Pseudomonas aeruginosa nalD – NalD [Q9HY46]

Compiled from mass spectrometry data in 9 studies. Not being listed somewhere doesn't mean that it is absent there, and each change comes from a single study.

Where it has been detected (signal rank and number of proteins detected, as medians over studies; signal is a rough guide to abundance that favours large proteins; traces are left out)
cultured cells (Pseudomonas aeruginosa with Pseudomonas phage WCHPA-P1) [rank 1100 of 3400 (1 study)]
cultured cells (Pseudomonas aeruginosa with Pseudomonas phage phiKZ) [rank 1300 of 3000 (2 studies, 1000 to 1500)]
cultured cells [rank 1700 of 3000 (7 studies, 1000 to 2500)]

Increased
Pseudomonas aeruginosa clinical isolate LESB58 grown in cation-adjusted Mueller-Hinton broth; carbenicillin (4 h) vs untreated 4 h control: 1.5× (n=4)
Pseudomonas aeruginosa cultured in LB medium to early stationary phase; oxaborole-resistant mutant 5 vs wild type: 1.7× (n=4)
Pseudomonas aeruginosa cultured in LB medium to early stationary phase; oxaborole-resistant mutant 7 vs wild type: 1.8× (n=4)
Pseudomonas aeruginosa cultured in LB medium to early stationary phase; oxaborole-resistant mutant 10 vs wild type: 2.2× (n=4)